**MACF1 – Microtubule actin crosslinking factor 1 in Chlorocebus sabaeus**

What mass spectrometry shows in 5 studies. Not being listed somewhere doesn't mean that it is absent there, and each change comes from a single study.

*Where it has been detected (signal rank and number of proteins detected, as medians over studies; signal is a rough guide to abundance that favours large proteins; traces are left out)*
• Vero E6 cells; rank 42 of 5100 (2 studies, 40 to 43)
• Vero E6 cells (Chlorocebus sabaeus with Severe acute respiratory syndrome coronavirus 2); rank 270 of 4300 (4 studies, 43 to 1200)
• COS-7 cells; rank 1700 of 7900 (1 study)